## Arabidopsis thaliana PDX2 Probable pyridoxal 5'-phosphate synthase subunit PDX2 [Q8LAD0]

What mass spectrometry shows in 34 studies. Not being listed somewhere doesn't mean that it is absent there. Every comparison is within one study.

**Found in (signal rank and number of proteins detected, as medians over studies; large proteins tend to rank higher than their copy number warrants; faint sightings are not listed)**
• leaf; rank 1600 of 3100 (4 studies, 1300 to 2300)
• shoot; rank 1900 of 4100 (2 studies, 1800 to 2000)
• cell suspension culture; rank 2100 of 4800 (1 study)
• seedling; rank 2100 of 4500 (14 studies, middle half 1900 to 2300)
• rosette; rank 2000 of 3800 (3 studies, 1500 to 2600)
• seed; rank 3000 of 7800 (1 study)
• cultured cells; rank 2100 of 3500 (1 study)
• whole plant; rank 2600 of 4800 (4 studies, 1500 to 4100)
• root; rank 4000 of 6200 (2 studies, 2800 to 5300)

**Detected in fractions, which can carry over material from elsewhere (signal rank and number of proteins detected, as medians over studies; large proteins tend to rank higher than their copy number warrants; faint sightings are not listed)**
• cell suspension culture, soluble fraction; rank 840 of 6000 (1 study)

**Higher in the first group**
• lhy cca1 mutant vs wild type, both at 90 min twilight — rosettes of Arabidopsis thaliana Col-0 plants grown in 12 h light/12 h dark — 1.5x (n=4)
• 24 h white light vs 0 h (etiolated) — whole seedlings of Arabidopsis thaliana Col-0 grown 3 days in the dark — 2.3x (n=3)
• 48 h white light vs 0 h (etiolated) — whole seedlings of Arabidopsis thaliana Col-0 grown 3 days in the dark — 6.8x (n=3)
• 72 h white light vs 0 h (etiolated) — whole seedlings of Arabidopsis thaliana Col-0 grown 3 days in the dark — 7.1x (n=3)
• 96 h white light vs 0 h (etiolated) — whole seedlings of Arabidopsis thaliana Col-0 grown 3 days in the dark — 6.5x (n=3)
• light-grown vs dark-grown — Arabidopsis thaliana cell suspension cultures — 2.1x (n=4)

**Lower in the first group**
• pNHP1 line vs wild type — leaves of 28-day-old Arabidopsis thaliana plants — 2.6x (n=3)
• pNHP2 line vs wild type — leaves of 28-day-old Arabidopsis thaliana plants — 2.6x (n=3)
• carbon starvation vs control with carbon — Arabidopsis thaliana Col-0 plants — 5.7x (n=4)
• nitrogen starvation vs control with nitrogen — Arabidopsis thaliana Col-0 plants — 2x (n=4)
• nitrogen starvation vs control with nitrogen, in atg5 knockout — Arabidopsis thaliana plants — 2x (n=4)

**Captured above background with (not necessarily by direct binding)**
• YFP-PAD4 pull-down vs YFP alone — GFP-trap pull-downs from rosette leaves of Arabidopsis thaliana 6 h after Pf0-1 avrRps4 infiltration — 2.2x (n=4)
• SAG101-YFP pull-down vs YFP alone — GFP-trap pull-downs from rosette leaves of Arabidopsis thaliana 6 h after Pf0-1 avrRps4 infiltration — 2.2x (n=4)
• YFP-RH3 pull-down vs untransformed control, Pst DC3000 hrcC- inoculated — anti-GFP pull-downs from leaves of adult Arabidopsis thaliana plants inoculated with Pseudomonas syringae pv. tomato DC3000 hrcC- — quantified only in RH3 hrcC- (n=3)